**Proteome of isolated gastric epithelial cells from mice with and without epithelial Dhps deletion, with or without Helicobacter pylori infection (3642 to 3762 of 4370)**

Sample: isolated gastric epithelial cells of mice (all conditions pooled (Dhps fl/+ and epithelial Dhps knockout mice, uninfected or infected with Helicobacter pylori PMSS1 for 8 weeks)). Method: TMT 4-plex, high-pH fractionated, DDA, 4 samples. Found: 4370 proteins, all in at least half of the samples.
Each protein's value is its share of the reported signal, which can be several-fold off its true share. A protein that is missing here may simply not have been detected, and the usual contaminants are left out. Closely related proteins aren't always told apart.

{"gene_name": "Irf2bp1", "protein_id": "Q8R3Y8", "protein": "Interferon regulatory factor 2-binding protein 1", "share (ppm)": 4.6}
{"gene_name": "Sec22a", "protein_id": "Q8BH47", "protein": "Vesicle-trafficking protein SEC22a", "share (ppm)": 4.6}
{"gene_name": "Phf6", "protein_id": "Q9D4J7", "protein": "PHD finger protein 6", "share (ppm)": 4.6}
{"gene_name": "Smim12", "protein_id": "Q78RX3", "protein": "Small integral membrane protein 12", "share (ppm)": 4.6}
{"gene_name": "Eml4", "protein_id": "Q3UMY5", "protein": "Echinoderm microtubule-associated protein-like 4", "share (ppm)": 4.6}
{"gene_name": "Ublcp1", "protein_id": "Q8BGR9", "protein": "Ubiquitin-like domain-containing CTD phosphatase 1", "share (ppm)": 4.6}
{"gene_name": "Heatr5a", "protein_id": "Q5PRF0", "protein": "HEAT repeat-containing protein 5A", "share (ppm)": 4.6}
{"gene_name": "Gbp6", "protein_id": "A0A0G2JDV3", "protein": "Guanylate-binding protein 6", "share (ppm)": 4.6}
{"gene_name": "Polr2e", "protein_id": "Q80UW8", "protein": "DNA-directed RNA polymerases I, II, and III subunit RPABC1", "share (ppm)": 4.6}
{"gene_name": "Tmem30a", "protein_id": "Q8VEK0", "protein": "Cell cycle control protein 50A", "share (ppm)": 4.6}
{"gene_name": "Cpsf2", "protein_id": "O35218", "protein": "Cleavage and polyadenylation specificity factor subunit 2", "share (ppm)": 4.6}
{"gene_name": "Mtpap", "protein_id": "Q9D0D3", "protein": "Poly(A) RNA polymerase, mitochondrial", "share (ppm)": 4.6}
{"gene_name": "Nrbp1", "protein_id": "Q99J45", "protein": "Nuclear receptor-binding protein", "share (ppm)": 4.5}
{"gene_name": "Kif3b", "protein_id": "Q61771", "protein": "Kinesin-like protein KIF3B", "share (ppm)": 4.5}
{"gene_name": "Agfg2", "protein_id": "Q80WC7", "protein": "Arf-GAP domain and FG repeat-containing protein 2", "share (ppm)": 4.5}
{"gene_name": "Washc4", "protein_id": "Q3UMB9", "protein": "WASH complex subunit 4", "share (ppm)": 4.5}
{"gene_name": "Dcaf7", "protein_id": "P61963", "protein": "DDB1- and CUL4-associated factor 7", "share (ppm)": 4.5}
{"gene_name": "Arhgap42", "protein_id": "B2RQE8", "protein": "Rho GTPase-activating protein 42", "share (ppm)": 4.5}
{"gene_name": "Rnf114", "protein_id": "Q9ET26", "protein": "E3 ubiquitin-protein ligase RNF114", "share (ppm)": 4.5}
{"gene_name": "Tbc1d23", "protein_id": "Q8K0F1", "protein": "TBC1 domain family member 23", "share (ppm)": 4.5}
{"gene_name": "Nt5dc3", "protein_id": "Q3UHB1", "protein": "5'-nucleotidase domain-containing protein 3", "share (ppm)": 4.5}
{"gene_name": "Arpin", "protein_id": "Q9D0A3", "protein": "Arpin", "share (ppm)": 4.5}
{"gene_name": "Mief1", "protein_id": "Q8BGV8", "protein": "Mitochondrial dynamics protein MID51", "share (ppm)": 4.5}
{"gene_name": "Rpa2", "protein_id": "Q62193", "protein": "Replication protein A 32 kDa subunit", "share (ppm)": 4.5}
{"gene_name": "Ctps1", "protein_id": "P70698", "protein": "CTP synthase 1", "share (ppm)": 4.5}
{"gene_name": "Pdf", "protein_id": "S4R2K0", "protein": "Peptide deformylase, mitochondrial", "share (ppm)": 4.5}
{"gene_name": "Slc25a23", "protein_id": "Q6GQS1", "protein": "Mitochondrial adenyl nucleotide antiporter SLC25A23", "share (ppm)": 4.5}
{"gene_name": "Foxp1", "protein_id": "P58462", "protein": "Forkhead box protein P1", "share (ppm)": 4.4}
{"gene_name": "Mrps14", "protein_id": "Q9CR88", "protein": "Small ribosomal subunit protein uS14m", "share (ppm)": 4.4}
{"gene_name": "Ccdc93", "protein_id": "Q7TQK5", "protein": "Coiled-coil domain-containing protein 93", "share (ppm)": 4.4}
{"gene_name": "Sbno1", "protein_id": "Q689Z5", "protein": "Protein strawberry notch homolog 1", "share (ppm)": 4.4}
{"gene_name": "Osbpl11", "protein_id": "Q8CI95", "protein": "Oxysterol-binding protein-related protein 11", "share (ppm)": 4.4}
{"gene_name": "Rasef", "protein_id": "Q5RI75", "protein": "Ras and EF-hand domain-containing protein homolog", "share (ppm)": 4.4}
{"gene_name": "Camlg", "protein_id": "P49070", "protein": "Guided entry of tail-anchored proteins factor CAMLG", "share (ppm)": 4.4}
{"gene_name": "Cpeb2", "protein_id": "Q812E0", "protein": "Cytoplasmic polyadenylation element-binding protein 2", "share (ppm)": 4.4}
{"gene_name": "Fcf1", "protein_id": "Q9CTH6", "protein": "rRNA-processing protein FCF1 homolog", "share (ppm)": 4.4}
{"gene_name": "Stard7", "protein_id": "Q8R1R3", "protein": "StAR-related lipid transfer protein 7, mitochondrial", "share (ppm)": 4.4}
{"gene_name": "Tpsb2", "protein_id": "P21845", "protein": "Tryptase beta-2", "share (ppm)": 4.4}
{"gene_name": "Ankrd13a", "protein_id": "Q80UP5", "protein": "Ankyrin repeat domain-containing protein 13A", "share (ppm)": 4.4}
{"gene_name": "Ptprf", "protein_id": "A2A8L5", "protein": "Receptor-type tyrosine-protein phosphatase F", "share (ppm)": 4.4}
{"gene_name": "Ifi27l2b", "protein_id": "Q8VC49", "protein": "Interferon alpha-inducible protein 27-like protein 2B", "share (ppm)": 4.3}
{"gene_name": "Gimap4", "protein_id": "Q99JY3", "protein": "GTPase IMAP family member 4", "share (ppm)": 4.3}
{"gene_name": "Riox1", "protein_id": "Q9JJF3", "protein": "Ribosomal oxygenase 1", "share (ppm)": 4.3}
{"gene_name": "Mios", "protein_id": "Q8VE19", "protein": "GATOR2 complex protein MIOS", "share (ppm)": 4.3}
{"gene_name": "Isca1", "protein_id": "Q9D924", "protein": "Iron-sulfur cluster assembly 1 homolog, mitochondrial", "share (ppm)": 4.3}
{"gene_name": "Abhd17a", "protein_id": "Q99JW1", "protein": "Alpha/beta hydrolase domain-containing protein 17A", "share (ppm)": 4.3}
{"gene_name": "Snx14", "protein_id": "Q8BHY8", "protein": "Sorting nexin-14", "share (ppm)": 4.3}
{"gene_name": "Serpina1b", "protein_id": "P22599", "protein": "Alpha-1-antitrypsin 1-2", "share (ppm)": 4.3}
{"gene_name": "Lnpk", "protein_id": "Q7TQ95", "protein": "Endoplasmic reticulum junction formation protein lunapark", "share (ppm)": 4.3}
{"gene_name": "Synrg", "protein_id": "Q5SV85", "protein": "Synergin gamma", "share (ppm)": 4.3}
{"gene_name": "Epb41l4b", "protein_id": "Q9JMC8", "protein": "Band 4.1-like protein 4B", "share (ppm)": 4.3}
{"gene_name": "Dlg3", "protein_id": "P70175", "protein": "Disks large homolog 3", "share (ppm)": 4.3}
{"gene_name": "Lamb1", "protein_id": "P02469", "protein": "Laminin subunit beta-1", "share (ppm)": 4.3}
{"gene_name": "Plekhf2", "protein_id": "Q91WB4", "protein": "Pleckstrin homology domain-containing family F member 2", "share (ppm)": 4.3}
{"gene_name": "Dmxl1", "protein_id": "Q6PNC0", "protein": "DmX-like protein 1", "share (ppm)": 4.3}
{"gene_name": "Soat2", "protein_id": "O88908", "protein": "Sterol O-acyltransferase 2", "share (ppm)": 4.3}
{"gene_name": "Dynll1", "protein_id": "P63168", "protein": "Dynein light chain 1, cytoplasmic", "share (ppm)": 4.2}
{"gene_name": "Mbp", "protein_id": "P04370", "protein": "Myelin basic protein", "share (ppm)": 4.2}
{"gene_name": "Diablo", "protein_id": "Q9JIQ3", "protein": "Diablo IAP-binding mitochondrial protein", "share (ppm)": 4.2}
{"gene_name": "Osbpl5", "protein_id": "Q9ER64", "protein": "Oxysterol-binding protein-related protein 5", "share (ppm)": 4.2}
{"gene_name": "Dhx36", "protein_id": "Q8VHK9", "protein": "ATP-dependent DNA/RNA helicase DHX36", "share (ppm)": 4.2}
{"gene_name": "Tmem115", "protein_id": "Q9WUH1", "protein": "Transmembrane protein 115", "share (ppm)": 4.2}
{"gene_name": "Uhrf1", "protein_id": "Q8VDF2", "protein": "E3 ubiquitin-protein ligase UHRF1", "share (ppm)": 4.2}
{"gene_name": "Zmiz1", "protein_id": "Q6P1E1", "protein": "Zinc finger MIZ domain-containing protein 1", "share (ppm)": 4.2}
{"gene_name": "Zmat2", "protein_id": "Q9CPW7", "protein": "Zinc finger matrin-type protein 2", "share (ppm)": 4.2}
{"gene_name": "Bub3", "protein_id": "Q9WVA3", "protein": "Mitotic checkpoint protein BUB3", "share (ppm)": 4.2}
{"gene_name": "Psmd9", "protein_id": "Q9CR00", "protein": "26S proteasome non-ATPase regulatory subunit 9", "share (ppm)": 4.2}
{"gene_name": "Pex11g", "protein_id": "Q6P6M5", "protein": "Peroxisomal membrane protein 11C", "share (ppm)": 4.2}
{"gene_name": "Mms19", "protein_id": "Q9D071", "protein": "MMS19 nucleotide excision repair protein homolog", "share (ppm)": 4.1}
{"gene_name": "Crk", "protein_id": "Q64010", "protein": "Adapter molecule crk", "share (ppm)": 4.1}
{"gene_name": "Tbc1d9b", "protein_id": "Q5SVR0", "protein": "TBC1 domain family member 9B", "share (ppm)": 4.1}
{"gene_name": "Myh3", "protein_id": "P13541", "protein": "Myosin-3", "share (ppm)": 4.1}
{"gene_name": "Rundc1", "protein_id": "Q0VDN7", "protein": "RUN domain-containing protein 1", "share (ppm)": 4.1}
{"gene_name": "Hdac11", "protein_id": "Q91WA3", "protein": "Histone deacetylase 11", "share (ppm)": 4.1}
{"gene_name": "Tmem87b", "protein_id": "Q8BKU8", "protein": "Transmembrane protein 87B", "share (ppm)": 4.1}
{"gene_name": "Atxn2", "protein_id": "O70305", "protein": "Ataxin-2", "share (ppm)": 4.1}
{"gene_name": "Slc1a4", "protein_id": "O35874", "protein": "Neutral amino acid transporter A", "share (ppm)": 4.1}
{"gene_name": "Gtpbp10", "protein_id": "Q8K013", "protein": "GTP-binding protein 10", "share (ppm)": 4}
{"gene_name": "Fut4", "protein_id": "Q11127", "protein": "Alpha-(1,3)-fucosyltransferase 4", "share (ppm)": 4}
{"gene_name": "Sarg", "protein_id": "Q8BI29", "protein": "Specifically androgen-regulated gene protein", "share (ppm)": 4}
{"gene_name": "Swap70", "protein_id": "Q6A028", "protein": "Switch-associated protein 70", "share (ppm)": 4}
{"gene_name": "Tmem106b", "protein_id": "Q80X71", "protein": "Transmembrane protein 106B", "share (ppm)": 4}
{"gene_name": "Cyp1a2", "protein_id": "P00186", "protein": "Cytochrome P450 1A2", "share (ppm)": 4}
{"gene_name": "Tnfaip8", "protein_id": "Q921Z5", "protein": "Tumor necrosis factor alpha-induced protein 8", "share (ppm)": 4}
{"gene_name": "Ubr2", "protein_id": "Q6WKZ8", "protein": "E3 ubiquitin-protein ligase UBR2", "share (ppm)": 4}
{"gene_name": "Armc8", "protein_id": "Q9DBR3", "protein": "Armadillo repeat-containing protein 8", "share (ppm)": 4}
{"gene_name": "B3galt6", "protein_id": "Q91Z92", "protein": "Beta-1,3-galactosyltransferase 6", "share (ppm)": 4}
{"gene_name": "Psmg2", "protein_id": "Q9EST4", "protein": "Proteasome assembly chaperone 2", "share (ppm)": 4}
{"gene_name": "Trim32", "protein_id": "Q8CH72", "protein": "E3 ubiquitin-protein ligase TRIM32", "share (ppm)": 4}
{"gene_name": "Dpp4", "protein_id": "P28843", "protein": "Dipeptidyl peptidase 4", "share (ppm)": 4}
{"gene_name": "Lyar", "protein_id": "Q08288", "protein": "Cell growth-regulating nucleolar protein", "share (ppm)": 4}
{"gene_name": "Dolk", "protein_id": "Q8R2Y3", "protein": "Dolichol kinase", "share (ppm)": 4}
{"gene_name": "Nutf2", "protein_id": "P61971", "protein": "Nuclear transport factor 2", "share (ppm)": 3.9}
{"gene_name": "Msi2", "protein_id": "Q920Q6", "protein": "RNA-binding protein Musashi homolog 2", "share (ppm)": 3.9}
{"gene_name": "Slc1a5", "protein_id": "P51912", "protein": "Neutral amino acid transporter B(0)", "share (ppm)": 3.9}
{"gene_name": "Gdpgp1", "protein_id": "Q3TLS3", "protein": "GDP-D-glucose phosphorylase 1", "share (ppm)": 3.9}
{"gene_name": "Stx3", "protein_id": "Q64704", "protein": "Syntaxin-3", "share (ppm)": 3.9}
{"gene_name": "Rfc2", "protein_id": "Q9WUK4", "protein": "Replication factor C subunit 2", "share (ppm)": 3.9}
{"gene_name": "Rab19", "protein_id": "P35294", "protein": "Ras-related protein Rab-19", "share (ppm)": 3.9}
{"gene_name": "Glmn", "protein_id": "Q8BZM1", "protein": "Glomulin", "share (ppm)": 3.9}
{"gene_name": "Cobl", "protein_id": "Q5NBX1", "protein": "Protein cordon-bleu", "share (ppm)": 3.9}
{"gene_name": "Gpr108", "protein_id": "Q91WD0", "protein": "Protein GPR108", "share (ppm)": 3.9}
{"gene_name": "Ptprk", "protein_id": "P35822", "protein": "Receptor-type tyrosine-protein phosphatase kappa", "share (ppm)": 3.9}
{"gene_name": "Col15a1", "protein_id": "O35206", "protein": "Collagen alpha-1(XV) chain", "share (ppm)": 3.9}
{"gene_name": "Pdpk1", "protein_id": "Q9Z2A0", "protein": "3-phosphoinositide-dependent protein kinase 1", "share (ppm)": 3.9}
{"gene_name": "S100a16", "protein_id": "Q9D708", "protein": "Protein S100-A16", "share (ppm)": 3.8}
{"gene_name": "Lmbrd2", "protein_id": "Q8C561", "protein": "G-protein coupled receptor-associated protein LMBRD2", "share (ppm)": 3.8}
{"gene_name": "Cast", "protein_id": "P51125", "protein": "Calpastatin", "share (ppm)": 3.8}
{"gene_name": "Pcnt", "protein_id": "P48725", "protein": "Pericentrin", "share (ppm)": 3.8}
{"gene_name": "Cth", "protein_id": "Q8VCN5", "protein": "Cystathionine gamma-lyase", "share (ppm)": 3.8}
{"gene_name": "Trim33", "protein_id": "Q99PP7", "protein": "E3 ubiquitin-protein ligase TRIM33", "share (ppm)": 3.8}
{"gene_name": "Myd88", "protein_id": "P22366", "protein": "Myeloid differentiation primary response protein MyD88", "share (ppm)": 3.8}
{"gene_name": "Mettl13", "protein_id": "Q91YR5", "protein": "eEF1A lysine and N-terminal methyltransferase", "share (ppm)": 3.8}
{"gene_name": "Ggcx", "protein_id": "Q9QYC7", "protein": "Vitamin K-dependent gamma-carboxylase", "share (ppm)": 3.8}
{"gene_name": "Blmh", "protein_id": "Q8R016", "protein": "Bleomycin hydrolase", "share (ppm)": 3.8}
{"gene_name": "Txndc15", "protein_id": "Q6P6J9", "protein": "Thioredoxin domain-containing protein 15", "share (ppm)": 3.8}
{"gene_name": "Vps26c", "protein_id": "O35075", "protein": "Vacuolar protein sorting-associated protein 26C", "share (ppm)": 3.8}
{"gene_name": "Noc3l", "protein_id": "Q8VI84", "protein": "Nucleolar complex protein 3 homolog", "share (ppm)": 3.7}
{"gene_name": "Fxyd3", "protein_id": "Q61835", "protein": "FXYD domain-containing ion transport regulator 3", "share (ppm)": 3.7}
{"gene_name": "F2", "protein_id": "P19221", "protein": "Prothrombin", "share (ppm)": 3.7}
{"gene_name": "Ano1", "protein_id": "Q8BHY3", "protein": "Anoctamin-1", "share (ppm)": 3.7}